Pro-opiomelanocortin (POMC) in Sus scrofa

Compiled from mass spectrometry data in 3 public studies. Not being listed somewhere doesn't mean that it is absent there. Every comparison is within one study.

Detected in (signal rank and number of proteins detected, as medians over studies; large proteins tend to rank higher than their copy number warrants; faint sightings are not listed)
- adenohypophysis	rank 7 of 2600 (1 study)
- pituitary gland	rank 95 of 6400 (1 study)
- anterior pituitary cells	rank 1000 of 6400 (1 study)

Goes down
- adenohypophysis of 6-month-old pigs | GHR knockout vs wild type | 1.5× (n=4)